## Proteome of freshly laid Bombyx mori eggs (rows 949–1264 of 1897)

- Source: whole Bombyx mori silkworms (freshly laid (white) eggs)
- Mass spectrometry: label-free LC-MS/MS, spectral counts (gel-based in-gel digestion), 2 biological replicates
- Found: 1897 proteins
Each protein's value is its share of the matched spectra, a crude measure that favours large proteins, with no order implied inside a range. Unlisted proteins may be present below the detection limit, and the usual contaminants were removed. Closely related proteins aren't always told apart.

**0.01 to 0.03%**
100036587 (Small nuclear ribonucleoprotein Sm D2); 100101157 (Eukaryotic translation initiation factor 4C); 100101169 (Phosphatidylethanolamine-binding protein); 100101171 (Scolexin); 100101181 (ATP synthase subunit d, mitochondrial); 100127018 (RRM domain-containing protein); 100134926 (Cytochrome c oxidase polypeptide Vb); 100134927 (Cytochrome c oxidase subunit 5A, mitochondrial).
100144548 (TIN-ag-RP); 100272175 (Serpin-10); 100272185 (Serpin-20); 100272192 (Serpin-28); 100328606 (UV excision repair protein RAD23); 100329146 (Isocitrate dehydrogenase); 101735807 (Glycylpeptide N-tetradecanoyltransferase); 101735849 (Luciferin 4-monooxygenase).
101735996 (Protein Spindly); 101736100 (NEDD8-activating enzyme E1 regulatory subunit); 101736170 (Uncharacterized protein); 101736384 (Protein-lysine N-trimethyltransferase SMYD5); 101736745 (C-type lectin domain-containing protein); 101737070 (GOLD domain-containing protein); 101737085 (Prostaglandin reductase 1); 101737122 (Alpha-1,3/1,6-mannosyltransferase ALG2).
101737341 (Cuticle protein); 101737435 (DnaJ-20); 101737543 (Heat shock protein 75 kDa, mitochondrial); 101737692 (Beta-ureidopropionase); 101737843 (Dynamin-type G domain-containing protein); 101737915 (aralkylamine N-acetyltransferase); 101738045 (NADH dehydrogenase [ubiquinone] 1 alpha subcomplex subunit 9, mitochondrial); 101738954 (NADH dehydrogenase [ubiquinone] iron-sulfur protein 3, mitochondrial).
101738976 (SH3 domain-binding glutamic acid-rich protein homolog); 101738996 (Uncharacterized protein); 101739345 (CS domain-containing protein); 101739908 (LEM domain-containing protein); 101740084 (3-hydroxypropionyl-coenzyme A dehydratase); 101740373 (Ubiquitin carboxyl-terminal hydrolase MINDY); 101740454 (Ubiquitin-conjugating enzyme E2 C); 101740506 (Sorting nexin).
101740742 (ubiquitinyl hydrolase 1); 101740973 (Carboxypeptidase); 101741291 (AIMP2 thioredoxin-like domain-containing protein); 101741305 (V-SNARE coiled-coil homology domain-containing protein); 101741726 (Hikeshi-like domain-containing protein); 101741900 (Bis(5'-nucleosyl)-tetraphosphatase [asymmetrical]); 101742094 (Spermidine synthase); 101742319 (Cdc42 homolog).
101742893 (Aminotransferase class I/classII large domain-containing protein); 101742899 (very-long-chain enoyl-CoA reductase); 101743209 (Alpha-soluble NSF attachment protein); 101743376 (UBC core domain-containing protein); 101743496 (glutamine--fructose-6-phosphate transaminase (isomerizing)); 101743710 (SHSP domain-containing protein); 101743734 (Short-chain specific acyl-CoA dehydrogenase, mitochondrial); 101744568 (Protein kinase domain-containing protein).
101744609 (Small VCP/p97-interacting protein); 101744616 (Prefoldin subunit 2); 101744771 (CHK kinase-like domain-containing protein); 101745156 (Density-regulated protein); 101745440 (Chitinase domain-containing protein 1); 101745470 (Alcohol dehydrogenase); 101745625 (Ubiquitin-like modifier-activating enzyme ATG7); 101746199 (CS domain-containing protein).
101746424 (Sodium-independent sulfate anion transporter); 101746745 (30K protein 25); 101746841 (Uncharacterized protein); 692355 (Multiprotein bridging factor 1); 692360 (RNA helicase); 692439 (Nucleolysin TIAR protein); 692442 (Guanine nucleotide-binding protein subunit alpha); 692592 (Lysosomal-associated transmembrane protein 4A).
692630 (Immulectin); 692655 (CCHC-type domain-containing protein); 692739 (Serpin domain-containing protein); 692768 (CathD); 692788 (Ubiquitin-conjugating enzyme E2-18 kDa); 692838 (Activator 1 subunit 5); 692842 (Serine/arginine-rich splicing factor 2); 692844 (Short-chain dehydrogenease/reductase).
692857 (Low molecular weight phosphotyrosine protein phosphatase); 692882 (Probable prefoldin subunit 6); 692927 (EF-hand domain-containing protein); 692963 (Ribose-phosphate pyrophosphokinase 2); 692964 (Phosphoserine aminotransferase); 692977 (Signal peptidase complex catalytic subunit SEC11); 692985 (V-type proton ATPase subunit G); 693069 (Protein kinase c inhibitor).
693078 (Transmembrane BAX inhibitor motif-containing protein 5); 693083 (Glycosyl-phosphatidyl-inositol-anchored protein); 732872 (Importin subunit alpha); 732879 (Syndecan binding protein); 732882 (Thioredoxin); 732906 (Transgelin); 732915 (Fructose-1,6-bisphosphatase isozyme 2); 732917 (peptidylprolyl isomerase).
732918 (DZF domain-containing protein); 732919 (Mitochondrial single-stranded DNA-binding protein); 732931 (EF-hand domain-containing protein); 732943 (Ubiquitin-conjugating enzyme E2 isoform 1); 732961 (3-hydroxyacyl-CoA dehydrogenase type-2); 732966 (V-type proton ATPase subunit); 733008 (Dolichol-phosphate mannosyltransferase subunit 1); 733016 (Transgelin).
733038 (C14orf124 protein); 733069 (Mago nashi); 733071 (Synaptobrevin); 733102 (S-methyl-5'-thioadenosine phosphorylase); 733103 (Platelet-activating factor acetylhydrolase alpha subunit-like protein); 778457 (Histone H3); 778458 (Sm protein B); 778479 (Eukaryotic initiation factor 4B protein).
778509 (Thioredoxin); 778512 (Signal recognition particle receptor alpha subunit); 778523 (Signal recognition particle receptor subunit beta); A0A125R9I5 (Receptor expression-enhancing protein); A0A8R1WE03 (FACT complex subunit); A0A8R1WEH8 (Carboxylic ester hydrolase); A0A8R1WEP0 (G protein gamma domain-containing protein); A0A8R1WFB8 (RNA helicase).
A0A8R1WFR0 (Structural maintenance of chromosomes protein); A0A8R1WFR6 (3'(2'),5'-bisphosphate nucleotidase 1); A0A8R1WFV6 (NAD(P)H-hydrate epimerase); A0A8R1WG76 (Ketoreductase domain-containing protein); A0A8R1WGE3 (Rac GTPase-activating protein 1); A0A8R1WH66 (Ran-GTPase activating protein 1 C-terminal domain-containing protein); A0A8R1WHL9 (Clathrin light chain); A0A8R1WHT8 (ATP-dependent (S)-NAD(P)H-hydrate dehydratase).
A0A8R1WID9 (Eukaryotic translation initiation factor 5B); A0A8R1WIG5 (4a-hydroxytetrahydrobiopterin dehydratase); A0A8R1WIQ8 (DUF155 domain-containing protein); A0A8R1WIS1 (Endoplasmic reticulum lectin 1); A0A8R1WIT2 (Follicle cell protein 3C-1); A0A8R1WIT3 (Major facilitator superfamily (MFS) profile domain-containing protein); A0A8R1WJ52 (Arrestin C-terminal-like domain-containing protein); A0A8R1WJ99 (GB1/RHD3-type G domain-containing protein).
A0A8R1WK77 (Plasminogen receptor (KT)); A0A8R1WK95 (EF-hand domain-containing protein); A0A8R1WKD6 (Thioredoxin domain-containing protein); A0A8R1WKH7 (Arp2/3 complex 34 kDa subunit); A0A8R1WKQ7 (Cyclin-dependent kinases regulatory subunit); A0A8R1WL37 (Amidophosphoribosyltransferase); A0A8R1WLG1 (N-terminal acetyltransferase B complex subunit MDM20 homolog); A0A8R1WLH1 (Steroid dehydrogenase).
A0A8R1WLM5 (Uncharacterized protein); A0A8R1WLT9 (Nucleotide exchange factor Fes1 domain-containing protein); A0A8R1WM49 (L-2-hydroxyglutarate dehydrogenase, mitochondrial); A0A8R1WMI4 (Trans-1,2-dihydrobenzene-1,2-diol dehydrogenase); A0A8R1WP07 (116 kDa U5 small nuclear ribonucleoprotein component); A0A8R1WPE9 (protein-tyrosine-phosphatase); A0A8R1WPM9 (Microvitellogenin-like); A0A8R1WPY2 (RNA transcription, translation and transport factor protein).
A0A8R1WQ37 (Lipocalin/cytosolic fatty-acid binding domain-containing protein); A0A8R1WQH0 (Carbonyl reductase); A0A8R1WQX7 (Protein sleepless); A0A8R1XEL9 (N-acyl-aliphatic-L-amino acid amidohydrolase); A0A8R2AG19 (Thioredoxin domain-containing protein); A0A8R2AG28 (NTF2-related export protein); A0A8R2AGQ8 (Mitochondrial import receptor subunit TOM20 homolog); A0A8R2AHW0 (Trehalose-6-phosphate synthase).
A0A8R2AJ23 (Ubiquitin fusion degradation protein 1 homolog); A0A8R2AJX9 (Serine/threonine-protein phosphatase 2A activator); A0A8R2AKU9 (Apolipophorins); A0A8R2AL93 (Krueppel homolog 2); A0A8R2ALA7 (Pyrroline-5-carboxylate reductase); A0A8R2ALF7 (Splicing factor 3A subunit 1); A0A8R2ALX6 (Ubiquitin conjugation factor E4 B); A0A8R2AM41 (Calcium uniporter protein).
A0A8R2AMD7 (Fibronectin type-III domain-containing protein); A0A8R2AME5 (STAS domain-containing protein); A0A8R2AMG7 (Ras-related protein Rab-14); A0A8R2AMJ2 (Phosphoglucomutase-2); A0A8R2AN42 (Acetyl-CoA hydrolase); A0A8R2ANJ9 (Proteasomal ATPase-associated factor 1); A0A8R2ANP5 (Ribulose-phosphate 3-epimerase); A0A8R2AP50 (Striatin N-terminal domain-containing protein).
A0A8R2APC3 (E2 ubiquitin-conjugating enzyme); A0A8R2AQH8 (Mitochondrial ATP synthase F chain); A0A8R2AQJ5 (Aurora kinase); A0A8R2AQY1 (Uncharacterized protein); A0A8R2ARS5 (Protein misato); A0A8R2ARV7 (Splicing factor 3B subunit 3); A0A8R2ASF6 (Mitochondrial cardiolipin hydrolase); A0A8R2ATF2 (BRISC and BRCA1-A complex member 2).
A0A8R2ATN2 (Mitochondrial import inner membrane translocase subunit TIM44); A0A8R2AU50 (Protein sleepless); A0A8R2AV76 (UBX domain-containing protein 1); A0A8R2C4S1 (Thioredoxin domain-containing protein); A0A8R2C579 (Probable ATP-dependent RNA helicase spindle-E); A0A8R2C5A2 (BTB domain-containing protein); A0A8R2C6D9 (Enoyl reductase (ER) domain-containing protein); A0A8R2C6N7 (SAM domain-containing protein).
A0A8R2C701 (Carbohydrate kinase PfkB domain-containing protein); A0A8R2C811 (glucose-6-phosphate 1-epimerase); A0A8R2C9P5 (Microvitellogenin-like); A0A8R2CA10 (UBX domain-containing protein); A0A8R2CAG3 (SH3 domain-containing protein); A0A8R2CAH5 (small monomeric GTPase); A0A8R2DKI0 (Alpha-amylase); A0A8R2DKJ1 (N-acyl-aliphatic-L-amino acid amidohydrolase).
A0A8R2DKR5 (Core Histone H2A/H2B/H3 domain-containing protein); A0A8R2DL84 (Cullin family profile domain-containing protein); A0A8R2DLP9 (CLIP domain-containing serine protease); A0A8R2DMM1 (Uncharacterized protein); A0A8R2DMW2 (Protein kinase domain-containing protein); A0A8R2G8H7 (dolichyl-diphosphooligosaccharide--protein glycotransferase); A0A8R2G9A3 (Tetratricopeptide repeat protein 14 homolog); A0A8R2G9G3 (Calcium channel flower).
A0A8R2GAD7 (TUG ubiquitin-like domain-containing protein); A0A8R2GBH3 (Uncharacterized protein); A0A8R2HLW7 (RNA helicase); A0A8R2HMR4 (TLDc domain-containing protein); A0A8R2HNS8 (Uncharacterized protein); A0A8R2HQM3 (AAA+ ATPase domain-containing protein); A0A8R2HSH0 (TOM1-like protein 2); A0A8R2HSZ2 (t-SNARE coiled-coil homology domain-containing protein).
A0A8R2HT77 (Tyrosine-protein phosphatase non-receptor type 23); A0A8R2HTL0 (Uncharacterized protein); A0A8R2LUB2 (E3 ubiquitin-protein ligase); A0A8R2LUL3 (Importin N-terminal domain-containing protein); A0A8R2LVC1 (Uncharacterized protein); A0A8R2LWN9 (Myosin heavy chain 95F); A0A8R2LXE6 (Uncharacterized protein); A0A8R2LY31 (Nuclear receptor-binding protein homolog).
A0A8R2LY39 (Ferrochelatase); A0A8R2LYK2 (EF-hand domain-containing protein); A0A8R2LZ63 (Ig-like domain-containing protein); A0A8R2LZA8 (Nuclear pore complex protein Nup98-Nup96); A0A8R2LZN5 (Probable Ufm1-specific protease 2); A0A8R2M014 (Toll-interacting protein); A0A8R2M085 (Cathepsin O); A0A8R2M0A0 (TIP41-like protein).
A0A8R2M0Q1 (Enoyl-CoA delta isomerase 1, mitochondrial); A0A8R2M0Z3 (Multidrug resistance-associated protein lethal(2)03659); A0A8R2M206 (Uncharacterized protein); A0A8R2M2D5 (Uncharacterized protein); A0A8R2M2P3 (NIPSNAP domain-containing protein); A0A8R2M2T8 (UBX domain-containing protein 4); A0A8R2M2Z9 (Cuticle protein); A0A8R2M3X2 (DNA replication licensing factor MCM4).
A0A8R2M494 (UDP-glucose 4-epimerase); A0A8R2M506 (Talin-1); A0A8R2M595 (Myrosinase 1-like); A0A8R2M5H8 (Uncharacterized protein); A0A8R2M5R7 (Zinc transporter 2-like); A0A8R2M748 (cGMP-dependent protein kinase interacting domain-containing protein); A0A8R2M7S5 (Inositol 1,4,5-trisphosphate receptor); A0A8R2M8N6 (Vinculin).
A0A8R2M8V8 (Dynactin subunit 1); A0A8R2M8Z2 (Uncharacterized protein); A0A8R2M9F3 (Phosphatidic acid phosphatase type 2/haloperoxidase domain-containing protein); A0A8R2MA07 (mitogen-activated protein kinase kinase); A0A8R2QRS2 (Cullin-4A); A0A8R2QS19 (Nucleoporin Ndc1); A0A8R2QUK7 (Lysosome-associated membrane glycoprotein 5); A0A8R2QUP0 (Peroxidase).
A0A8R2QVD7 (Ubiquitin-like domain-containing protein); A0A8R2QW20 (Ras GTPase-activating protein-binding protein 2); A0A8R2QW25 (Uncharacterized protein); A0A8R2QXG6 (GTP-binding protein 128up); A0A8R2QXR5 (Microsomal glutathione S-transferase 1); A0A8R2QY60 (Serine protease K12H4.7); A0A8R2R0U4 (Microvitellogenin-like); A0A8R2R116 (Peptidase S1 domain-containing protein).
A0A8R2R2K7 (CRAL-TRIO domain-containing protein); A0A8R2R3D2 (Vesicle tethering protein Uso1/P115-like head domain-containing protein); A0A8R2R3L2 (PDZ and LIM domain protein Zasp); A0A8R2R759 (AP-3 complex subunit beta); A0A8R2R9G0 (Protein FAM98A); A0A8R2R9W6 (Phospholipase B-like); A9XIJ9 (Cytochrome c oxidase subunit); BmCho-63 (Chorion HcB).
BmCho-73 (Chorion class A); BmCho-80 (Chorion class B); BmMBP (Multi-binding protein); BmRNRS (ribonucleoside-diphosphate reductase); Cameo1 (Cameo1); CYP302A1 (Cytochrome P450); DODA1 (4,5-DOPA dioxygenase extradiol); DRK (DRK).
ea4 (Superoxide dismutase); Elp1 (Elongator complex protein 1); ERK (Mitogen-activated protein kinase); F5BZV1 (Serine protease HP21); FRSA (phenylalanine--tRNA ligase); H2A-L2 (Histone H2A); H2AX-L (Histone H2A); H2B-L (Histone H2B).
lark (Lark-PA); os (Similar to amino acid transporter); P05685 (Chorion class B protein B.L1); PAPI (Tudor and KH domain-containing protein homolog); pgm (Phosphoacetylglucosamine mutase); Q008X1 (Putative defense protein); Q03383 (Antichymotrypsin-1); Q1HPQ0 (Tropomyosin-2).
Q2F5K2 (Translin); Q60GE7 (Replication factor C subunit 2); Q9NL89 (Beta-1,3-glucan-binding protein); ras3 (small monomeric GTPase); RpL12 (Large ribosomal subunit protein uL11); RpL29 (60S ribosomal protein L29); RpL35 (Large ribosomal subunit protein uL29); RpL36 (Large ribosomal subunit protein eL36).
RpL36A (Ribosomal protein L36A); RpS12 (40S ribosomal protein S12); RpS21 (Small ribosomal subunit protein eS21); RpS28 (Small ribosomal subunit protein eS28); RpS29 (Small ribosomal subunit protein uS14); RpS30 (Ribosomal protein S30); SRP68 (Signal recognition particle subunit SRP68); sui1 (Eukaryotic translation initiation factor eIF1).
VATPc (V-type proton ATPase proteolipid subunit); VgR (Vitellogenin receptor); VMP30.1 (VMP30.1); Y14 (RNA-binding protein 8A).